# Tauroursodeoxycholic acid sulfate

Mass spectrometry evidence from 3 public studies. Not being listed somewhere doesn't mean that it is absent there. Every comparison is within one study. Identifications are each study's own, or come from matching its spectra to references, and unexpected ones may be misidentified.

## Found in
- cecum (Mus musculus with Escherichia coli)	1 study
- stomach contents (Mus musculus)	1 study
- proximal small intestine contents (Mus musculus)	1 study
- mid small intestine contents (Mus musculus)	1 study
- distal small intestine contents (Mus musculus)	1 study
- cecal contents (Mus musculus)	1 study
- colon contents (Mus musculus)	1 study
- blood plasma (Rattus norvegicus)	1 study